PC O-38:1

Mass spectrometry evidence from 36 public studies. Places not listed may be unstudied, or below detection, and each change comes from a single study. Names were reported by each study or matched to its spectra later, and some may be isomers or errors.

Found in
- blood serum (Homo sapiens) [4 studies]
- liver (Mus musculus) [4 studies]
- C2C12 cells (Mus musculus) [2 studies]
- blood serum (Mus musculus) [2 studies]
- brain (Mus musculus) [2 studies]
- blood serum (Rattus norvegicus) [2 studies]
- blood serum (Bos taurus) [1 study]
- HEK293 cells (Homo sapiens) [1 study]
- melanoma xenograft tumor (Homo sapiens with Mus musculus) [1 study]
- 22Rv1 cells (Homo sapiens) [1 study]
- induced pluripotent stem cells (Homo sapiens) [1 study]
- pluripotent stem cells (Homo sapiens) [1 study]
- definitive endoderm (Homo sapiens) [1 study]
- anterior foregut endoderm (Homo sapiens) [1 study]
- lung progenitor cells (Homo sapiens) [1 study]
- hepatocytes (Homo sapiens) [1 study]
- HCT116 cells (Homo sapiens) [1 study]
- brain organoids (Homo sapiens) [1 study]
- HepG2 cells (Homo sapiens) [1 study]
- prostate cell lines (Homo sapiens) [1 study]
- A375 cells (Homo sapiens) [1 study]
- blood plasma (Homo sapiens) [1 study]
- MIA PaCa-2 cells (Homo sapiens) [1 study]
- frontal cortex (Homo sapiens) [1 study]
- RCC4 cells (Homo sapiens) [1 study]
- brain (Mesocricetus auratus) [1 study]
- feces (Mus musculus) [1 study]
- small intestine (Mus musculus) [1 study]
- cortical neurons (Mus musculus) [1 study]
- cerebellum (Mus musculus) [1 study]
- hypothalamus (Mus musculus) [1 study]
- medulla (Mus musculus) [1 study]
- midbrain (Mus musculus) [1 study]
- olfactory bulb (Mus musculus) [1 study]
- pons (Mus musculus) [1 study]
- thalamus (Mus musculus) [1 study]
- basal ganglia (Mus musculus) [1 study]
- blood plasma (Mus musculus) [1 study]
- skeletal muscle (Mus musculus) [1 study]
- spinal cord (Mus musculus) [1 study]
- lung (Mus musculus) [1 study]
- CD8+ T cells (Mus musculus) [1 study]
- mPDAC1 cells (Mus musculus) [1 study]
- pancreatic cancer cells (Mus musculus) [1 study]
- cerebral cortex (Mus musculus) [1 study]
- blood serum (Oncorhynchus mykiss) [1 study]
- blood plasma (Rattus norvegicus) [1 study]

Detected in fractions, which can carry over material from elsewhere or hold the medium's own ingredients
- endometrial mesenchymal stem cells, culture medium (Homo sapiens) [1 study]
- frontal cortex, extracellular vesicles (Homo sapiens) [1 study]

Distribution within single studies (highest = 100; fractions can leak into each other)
- Mus musculus: medulla 100, pons 72, cerebellum 37, thalamus 29, down to hippocampus 1

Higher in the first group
- plasma of mice bearing WM47 human melanoma xenografts; LCT-MCT ketogenic diet vs control diet: 1.5× (n=7)
- plasma of female mice with experimental autoimmune encephalomyelitis; lauric acid-rich diet vs normal chow, both with vehicle: 1.6× (n=9)
- human iPSC-derived brain organoids; PTEN and TP53 knockout vs wild type, both 4 months old: 2.3× (n=5)
- KrasG12D; Trp53-null mouse pancreatic ductal adenocarcinoma cells (mPDAC1) cultured in RPMI-1640; lipid-depleted vs lipid-replete serum, in RPMI: 3.6× (n=3)

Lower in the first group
- C2C12 myoblast cells cultured in high-glucose DMEM with 10% fetal calf serum, pools of 50 FACS-sorted cells; DHA vs vehicle control: 1.6× (n=3)
- activated OT-I CD8+ T cells from mice expanded in culture; phosphoethanolamine (1 day) vs control medium: 3.5× (n=5)
- activated OT-I CD8+ T cells from mice expanded in culture; phosphoethanolamine (3 days) vs control medium: 5.7× (n=5)
- activated OT-I CD8+ T cells from mice expanded in culture; phosphoethanolamine (5 days) vs control medium: 4.9× (n=5)
- human HCT 116 colon carcinoma cells; outer layer of 3D spheroid vs 2D monolayer: 2.2× (n=4)
- spinal cord of Plp1-iCKO-Myrf mice; Cre-positive (Myrf loss) vs Cre-negative, 12 weeks after tamoxifen: 1.6× (n=5)
- spinal cord of Plp1-iCKO-Myrf mice; Cre-positive (Myrf loss) vs Cre-negative, 18 weeks after tamoxifen: 1.9× (n=8)
- spinal cord of Plp1-iCKO-Myrf mice; Cre-positive (Myrf loss) vs Cre-negative, 24 weeks after tamoxifen: 1.7× (n=3)

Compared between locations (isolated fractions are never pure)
- brain regions of 92-week-old wild-type C57BL/6N mice; cerebellum vs cerebral cortex: 13× higher (n=16)